== Protein composition of decellularized small intestine matrix hydrogel from young pigs ==

Small intestine from 2-month-old piglets was decellularized and made into an extracellular matrix hydrogel for intestinal organoid culture. The study compared such hydrogels with ones from 6-month-old adult pigs to ask whether donor age changes the matrix and its support of organoid growth. Proteins were quantified by label-free mass spectrometry.

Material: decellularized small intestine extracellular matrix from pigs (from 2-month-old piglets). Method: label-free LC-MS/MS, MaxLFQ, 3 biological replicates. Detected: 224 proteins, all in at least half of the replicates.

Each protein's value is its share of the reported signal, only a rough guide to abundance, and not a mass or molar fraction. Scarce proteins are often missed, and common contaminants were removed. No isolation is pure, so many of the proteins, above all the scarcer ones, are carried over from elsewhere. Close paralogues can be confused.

1. COL6A3 (Uncharacterized protein) [I3LUR7] [310000 ppm]
2. COL6A2 (Collagen type VI alpha 2 chain) [I3LQ84] [120000 ppm]
3. COL6A5 (Uncharacterized protein) [A0A287BK35] [80000 ppm]
4. FBN1 (Fibrillin-1) [Q9TV36] [56000 ppm]
5. LOC100623720 (Collagen type VI alpha 1 chain) [A0A287B5M9] [53000 ppm]
6. FN1 (Uncharacterized protein) [A0A286ZY95] [29000 ppm]
7. FGB (Fibrinogen beta chain) [F1RX37] [20000 ppm]
8. DCN (Decorin) [Q9XSD9] [20000 ppm]
9. COL14A1 (Uncharacterized protein) [F1S285] [19000 ppm]
10. FGG (Uncharacterized protein) [I3LJW2] [19000 ppm]
11. POSTN (Uncharacterized protein) [I3LDM1] [16000 ppm]
12. COL12A1 (Uncharacterized protein) [F1RQI0] [16000 ppm]
13. TGM2 (Uncharacterized protein) [F1SDX6] [14000 ppm]
14. FGA (Fibrinogen alpha chain) [F1RX36] [14000 ppm]
15. DES (Desmin) [P02540] [14000 ppm]
16. HSPG2 (Uncharacterized protein) [A0A286ZHV7] [12000 ppm]
17. TGFBI (Transforming growth factor-beta-induced protein ig-h3) [F1RHA7] [11000 ppm]
18. EEF1A1 (Elongation factor 1-alpha) [A0A286ZUI3] [9600 ppm]
19. LUM (Uncharacterized protein) [F1SQ09] [8900 ppm]
20. BGN (Biglycan) [Q9GKQ6] [7800 ppm]
21. TUBA1B (Tubulin alpha-1B chain) [Q2XVP4] [7800 ppm]
22. FLNA (Uncharacterized protein) [A0A286ZXU2] [6200 ppm]
23. TNC (Tenascin) [Q29116] [5900 ppm]
24. PRELP (Uncharacterized protein) [F1S6B4] [5800 ppm]
25. ASPN (Uncharacterized protein) [F1SUE4] [5500 ppm]
26. LOC100517188 (Uncharacterized protein) [A0A287BPU1] [5300 ppm]
27. ACTB (Actin, cytoplasmic 1) [Q6QAQ1] [4700 ppm]
28. TUBB (Tubulin beta chain) [Q767L7] [4400 ppm]
29. VIM (Vimentin) [P02543] [4100 ppm]
30. HNRNPK (Uncharacterized protein) [A0A287A699] [4000 ppm]
31. TPM4 (Tropomyosin alpha-4 chain) [P67937] [3500 ppm]
32. EMILIN1 (Uncharacterized protein) [A0A287BH14] [3300 ppm]
33. COL1A1 (Uncharacterized protein) [A0A287BLD2] [3100 ppm]
34. LOC110255185 (C-type lectin domain-containing protein) [I3LEF9] [2400 ppm]
35. LOC100517891 (Pentaxin) [F1RJ50] [2300 ppm]
36. KRT8 (Uncharacterized protein) [A0A287A8E9] [2300 ppm]
37. TLN1 (Talin-1) [F1SFZ8] [2200 ppm]
38. P62802 (Histone H4) [1900 ppm]
39. TAGLN (Transgelin) [F1SJS8] [1900 ppm]
40. EPX (Eosinophil peroxidase) [F1RSB4] [1800 ppm]
41. HNRNPA2B1 (Uncharacterized protein) [A0A287AW32] [1800 ppm]
42. PCBP1 (Uncharacterized protein) [I3LEC2] [1700 ppm]
43. CNN1 (Calponin-1) [Q08092] [1600 ppm]
44. ACTA2 (Actin alpha 2) [C7AI81] [1500 ppm]
45. COL6A6 (Collagen type VI alpha 6 chain) [A0A287A0A6] [1500 ppm]
46. TPM3 (Tropomyosin alpha-3 chain) [A0A288CFY3] [1400 ppm]
47. HIST2H2AC (Histone H2A) [F2Z5L5] [1300 ppm]
48. C3 (Complement C3) [P01025] [1200 ppm]
49. PLG (Plasminogen) [P06867] [1200 ppm]
50. TINAGL1 (Uncharacterized protein) [F1SVA2] [1200 ppm]
51. HBB (Hemoglobin subunit beta) [P02067] [1100 ppm]
52. HNRNPF (Uncharacterized protein) [A0A287A9H4] [1100 ppm]
53. COL5A2 (Uncharacterized protein) [F1RXW0] [1100 ppm]
54. SORBS1 (Uncharacterized protein) [A0A287BFA3] [1100 ppm]
55. TPM1 (Tropomyosin alpha-1 chain) [P42639] [1100 ppm]
56. TNXB (Uncharacterized protein) [K7GRK7] [1100 ppm]
57. LAMC1 (Uncharacterized protein) [F1S663] [1000 ppm]
58. LOC110261669 (Histone H2B) [F2Z584] [980 ppm]
59. PRDX1 (Uncharacterized protein) [F1S3U9] [970 ppm]
60. ANP32A (Uncharacterized protein) [F1SIV3] [940 ppm]
61. SET (Uncharacterized protein) [F1RR69] [940 ppm]
62. MYH11 (Myosin-11) [F1SKI0] [910 ppm]
63. FUS (Uncharacterized protein) [K7GSY7] [890 ppm]
64. ELN (Uncharacterized protein) [A0A287AXU0] [890 ppm]
65. LMNA (Prelamin-A/C) [A0A287B1C7] [870 ppm]
66. HBA (Hemoglobin subunit alpha) [P01965] [850 ppm]
67. DDX17 (Uncharacterized protein) [F1SKQ0] [850 ppm]
68. MFAP4 (Uncharacterized protein) [A0A287AB52] [850 ppm]
69. HNRNPA3 (Uncharacterized protein) [F2Z5B4] [770 ppm]
70. MYH9 (Uncharacterized protein) [F1SKJ1] [770 ppm]
71. DPT (Dermatopontin) [P45846] [750 ppm]
72. PABPC1 (Polyadenylate-binding protein) [F2Z557] [740 ppm]
73. HNRNPU (Heterogeneous nuclear ribonucleoprotein U) [A0A286ZJR3] [690 ppm]
74. TPM2 (Uncharacterized protein) [A0A287AD38] [670 ppm]
75. NCL (Uncharacterized protein) [F1SMV6] [660 ppm]
76. PDCD5 (Programmed cell death protein 5) [F1RNX2] [650 ppm]
77. DPYSL2 (Uncharacterized protein) [A0A287BQR7] [640 ppm]
78. YWHAZ (Uncharacterized protein) [F2Z558] [630 ppm]
79. FBN2 (Uncharacterized protein) [F1RKK1] [630 ppm]
80. PCBP2 (Uncharacterized protein) [A0A287BHL0] [620 ppm]
81. COL7A1 (Collagen type VII alpha 1 chain) [F1SKM1] [600 ppm]
82. CSRP1 (Uncharacterized protein) [I3LL97] [590 ppm]
83. C4A (Uncharacterized protein) [F1RQW2] [580 ppm]
84. COL3A1 (Uncharacterized protein) [A0A286ZQ85] [570 ppm]
85. SERPINH1 (Uncharacterized protein) [A0A286ZRU9] [570 ppm]
86. GAPDH (Glyceraldehyde-3-phosphate dehydrogenase) [P00355] [560 ppm]
87. VCL (Vinculin) [P26234] [550 ppm]
88. GIMAP4 (GTPase IMAP family member 4) [K9IVM5] [550 ppm]
89. HNRNPH1 (Uncharacterized protein) [I3L816] [540 ppm]
90. PTMA (Prothymosin alpha) [C3VVV8] [540 ppm]
91. HNRNPA1 (Heterogeneous nuclear ribonucleoprotein A1) [Q06A94] [530 ppm]
92. HSPB1 (Heat shock protein beta-1) [Q5S1U1] [530 ppm]
93. LAMA5 (Uncharacterized protein) [A0A287AEH1] [520 ppm]
94. H3-3A (Histone H3.3) [Q71LE2] [520 ppm]
95. RPL9 (Uncharacterized protein) [I3LP78] [500 ppm]
96. CFL1 (Cofilin-1) [P10668] [470 ppm]
97. ITIH2 (Inter-alpha-trypsin inhibitor heavy chain H2) [O02668] [460 ppm]
98. PTBP1 (Polypyrimidine tract-binding protein 1) [Q29099] [450 ppm]
99. LOC100625180 (C-type lectin domain-containing protein) [A0A287ANQ8] [440 ppm]
100. SPAI-2 (Sodium/potassium ATPase inhibitor SPAI-2) [P16225] [430 ppm]
101. MAPRE1 (Microtubule-associated protein RP/EB family member 1) [A0A286ZPA2] [430 ppm]
102. YWHAB (Uncharacterized protein) [F1SDR7] [420 ppm]
103. TUBB4B (Tubulin beta chain) [A0A287A275] [420 ppm]
104. COL1A2 (Uncharacterized protein) [F1SFA7] [410 ppm]
105. EMILIN2 (Uncharacterized protein) [F1SBC8] [390 ppm]
106. RPSA (Small ribosomal subunit protein uS2) [Q4GWZ2] [380 ppm]
107. P12067 (Lysozyme C-1) [380 ppm]
108. LGALS4 (Galectin-4) [Q29058] [380 ppm]
109. COL4A2 (Uncharacterized protein) [F1RLL9] [380 ppm]
110. YWHAE (Uncharacterized protein) [A0A287A2R9] [370 ppm]
111. OLFM4 (Uncharacterized protein) [A0A287AW14] [360 ppm]
112. RPL4 (60S ribosomal protein L4) [F1SJJ5] [350 ppm]
113. EEF2 (Uncharacterized protein) [A0A287AWI9] [350 ppm]
114. LTBP4 (Uncharacterized protein) [A0A287BGV1] [350 ppm]
115. NPM1 (Uncharacterized protein) [I3LUP6] [340 ppm]
116. LAMB2 (Uncharacterized protein) [A0A287AMT2] [340 ppm]
117. APOA1 (Apolipoprotein A-I) [P18648] [340 ppm]
118. FHL1 (Uncharacterized protein) [K7GLQ8] [330 ppm]
119. DDX6 (Uncharacterized protein) [A0A287A5V9] [330 ppm]
120. ZYX (Uncharacterized protein) [F1SRV9] [320 ppm]
121. PDLIM7 (Uncharacterized protein) [A0A287AZ96] [310 ppm]
122. RPLP0 (Large ribosomal subunit protein uL10) [Q29214] [300 ppm]
123. PKM (Pyruvate kinase) [A0A286ZI36] [300 ppm]
124. SEPT7 (Septin) [F1SIK9] [300 ppm]
125. FGL2 (Uncharacterized protein) [F6Q194] [300 ppm]
126. SFPQ (Uncharacterized protein) [A0A287BRG3] [290 ppm]
127. OLFML1 (Uncharacterized protein) [A0A286ZY90] [280 ppm]
128. TPPP3 (Uncharacterized protein) [F1S2I8] [280 ppm]
129. SEPT2 (Septin-2) [A0A287A8W9] [260 ppm]
130. EFEMP1 (Uncharacterized protein) [A0A286ZJ45] [260 ppm]
131. COL18A1 (Uncharacterized protein) [A0A286ZIL9] [260 ppm]
132. SLC25A6 (ADP/ATP translocase 3) [Q6QRN9] [260 ppm]
133. RPL27A (60S ribosomal protein L27a) [A0A287AWS4] [250 ppm]
134. DDX3X (Uncharacterized protein) [A0A287AVQ1] [250 ppm]
135. ACTN1 (Uncharacterized protein) [I3LLY3] [250 ppm]
136. FLNC (Uncharacterized protein) [A0A286ZRX8] [250 ppm]
137. DPYSL3 (Uncharacterized protein) [F1RLZ7] [240 ppm]
138. DDX39B (Spliceosome RNA helicase DDX39B) [Q29024] [240 ppm]
139. RPL7A (Large ribosomal subunit protein eL8) [Q29375] [230 ppm]
140. PICALM (Uncharacterized protein) [A0A286ZU42] [220 ppm]
141. ZNF207 (Uncharacterized protein) [A0A287AA44] [220 ppm]
142. RPL30 (Uncharacterized protein) [F2Z554] [210 ppm]
143. I3LPY1 (Uncharacterized protein) [210 ppm]
144. LOC100512448 (Histone H2A) [F2Z5P1] [210 ppm]
145. RPS5 (Uncharacterized protein) [F2Z5E6] [210 ppm]
146. SEC31A (Uncharacterized protein) [A0A287B0H0] [210 ppm]
147. ANP32E (Uncharacterized protein) [A0A287A4J1] [200 ppm]
148. ITIH4 (Inter-alpha-trypsin inhibitor heavy chain H4) [P79263] [200 ppm]
149. RACK1 (Small ribosomal subunit protein RACK1) [P63246] [200 ppm]
150. FBLN5 (Uncharacterized protein) [A0A287B4E8] [200 ppm]
151. BUB3 (Uncharacterized protein) [A0A286ZL07] [190 ppm]
152. TAGLN2 (Transgelin) [F1RJ93] [190 ppm]
153. HNRNPD (Uncharacterized protein) [A0A286ZIN0] [190 ppm]
154. CLU (Clusterin) [Q29549] [190 ppm]
155. RPS2 (Uncharacterized protein) [I3LJ87] [190 ppm]
156. TUBA1A (Tubulin alpha-1A chain) [P02550] [190 ppm]
157. NID1 (Uncharacterized protein) [I3LJT1] [180 ppm]
158. RPL18 (Large ribosomal subunit protein eL18) [Q95342] [180 ppm]
159. HNRNPDL (Uncharacterized protein) [A0A286ZYE7] [180 ppm]
160. FUBP1 (Uncharacterized protein) [A0A287BMF7] [180 ppm]
161. ECM1 (Uncharacterized protein) [A0A287BHL7] [180 ppm]
162. YWHAH (Uncharacterized protein) [F2Z4Y1] [180 ppm]
163. LCP1 (Uncharacterized protein) [F1RK02] [180 ppm]
164. ALB (Albumin) [P08835] [180 ppm]
165. EWSR1 (Uncharacterized protein) [A0A287A6T1] [180 ppm]
166. HIST1H1E (Histone cluster 1 H1 family member e) [A0A286ZZB7] [170 ppm]
167. TUBA4A (Tubulin alpha chain) [F2Z5S8] [170 ppm]
168. SYNM (Synemin) [A0A287B600] [170 ppm]
169. HSPA1B/HSPA1A (Heat shock 70 kDa protein 1B) [Q6S4N2] [170 ppm]
170. CALD1 (Uncharacterized protein) [A0A286ZUH0] [170 ppm]
171. RPS18 (Small ribosomal subunit protein uS13) [P62272] [170 ppm]
172. RPL13A (60S ribosomal protein L13a) [A0A287B929] [170 ppm]
173. AHNAK (Uncharacterized protein) [A0A287A608] [150 ppm]
174. PRDX2 (Peroxiredoxin-2) [P52552] [140 ppm]
175. SNRPD3 (Small nuclear ribonucleoprotein Sm D3) [F2Z4Y0] [130 ppm]
176. RPL12 (Uncharacterized protein) [A0A287AP66] [130 ppm]
177. LPP (Uncharacterized protein) [A0A287B350] [130 ppm]
178. RPS3 (Small ribosomal subunit protein uS3) [Q0Z8U2] [130 ppm]
179. HRG (Uncharacterized protein) [F1SFI5] [120 ppm]
180. RPL15 (Large ribosomal subunit protein eL15) [P79324] [120 ppm]
181. RPL8 (Uncharacterized protein) [F2Z567] [110 ppm]
182. SRSF7 (Uncharacterized protein) [F1S4R5] [100 ppm]
183. RPS8 (40S ribosomal protein S8) [F2Z5F5] [100 ppm]
184. YWHAQ (Uncharacterized protein) [F1SA98] [100 ppm]
185. PPIA (Peptidyl-prolyl cis-trans isomerase A) [P62936] [100 ppm]
186. PALLD (Uncharacterized protein) [I3LH91] [99 ppm]
187. CTTN (Uncharacterized protein) [A0A287B8E9] [96 ppm]
188. RPL18A (60S ribosomal protein L18a) [A0A287APR1] [94 ppm]
189. NUDC (Uncharacterized protein) [F1STR6] [93 ppm]
190. STAT1 (Signal transducer and activator of transcription 1) [Q764M5] [88 ppm]
191. LAMB1 (Uncharacterized protein) [F1SAE9] [88 ppm]
192. COL4A5 (Uncharacterized protein) [A0A287A007] [88 ppm]
193. ACTN4 (Uncharacterized protein) [A0A287BAZ5] [88 ppm]
194. LOC102163838 (Non-secretory ribonuclease) [A0A287AE25] [87 ppm]
195. PDCD6IP (Uncharacterized protein) [A0A287A5B4] [86 ppm]
196. RBMXL1 (Uncharacterized protein) [K7GRX3] [86 ppm]
197. ITLN2 (Uncharacterized protein) [F1S175] [83 ppm]
198. GBP1 (Uncharacterized protein) [A0A287BSF6] [80 ppm]
199. HSPB6 (Uncharacterized protein) [F1RM62] [80 ppm]
200. RPS10 (Uncharacterized protein) [F1RZ28] [77 ppm]
201. ASC (Apoptosis-associated speck-like protein containing a CARD) [K7GQI7] [74 ppm]
202. KHSRP (Uncharacterized protein) [A0A287AMD3] [71 ppm]
203. LOC733637 (Myosin light chain 12A) [F2Z5V6] [69 ppm]
204. RSU1 (Uncharacterized protein) [F1RW98] [66 ppm]
205. TGFB1I1 (Uncharacterized protein) [A0A287B6W1] [66 ppm]
206. CALM2 (Uncharacterized protein) [F2Z5G3] [63 ppm]
207. GSDMD (Uncharacterized protein) [A0A286ZS54] [63 ppm]
208. YWHAG (Uncharacterized protein) [F2Z4Z1] [60 ppm]
209. RAB1B/RAB1A (Ras-related protein Rab-1B) [Q06AU7] [58 ppm]
210. HSP90AA1 (Heat shock protein HSP 90-alpha) [O02705] [56 ppm]
211. PLEC (Uncharacterized protein) [A0A287BNK7] [52 ppm]
212. G6PD (Glucose-6-phosphate 1-dehydrogenase) [A0A286ZY10] [51 ppm]
213. EHD2 (Uncharacterized protein) [I3LD72] [50 ppm]
214. LTBP1 (Uncharacterized protein) [A0A286ZWQ1] [50 ppm]
215. RPS19 (Small ribosomal subunit protein eS19) [Q29308] [48 ppm]
216. PARVA (Uncharacterized protein) [I3L973] [45 ppm]
217. LOXL1 (Uncharacterized protein) [F1SIC9] [43 ppm]
218. ANXA2 (Annexin A2) [P19620] [39 ppm]
219. tkt (Transketolase) [A8U4R4] [36 ppm]
220. HMGB1 (High mobility group protein B1) [P12682] [34 ppm]
221. PYGB (Alpha-1,4 glucan phosphorylase) [F1RQQ7] [27 ppm]
222. COL15A1 (Uncharacterized protein) [A0A287AX97] [26 ppm]
223. LOC110259263 (C-type lectin domain-containing protein) [A0A286ZIU8] [22 ppm]
224. PLD3 (Uncharacterized protein) [I3L5D6] [21 ppm]

Collagen VI chains dominate, followed by fibrillin-1, fibronectin, fibrinogen chains and decorin. Tenascin, a matrix glycoprotein associated with tissue remodelling, is also detected. Fibrinogen, plasminogen and haemoglobin beta indicate blood retained in the tissue.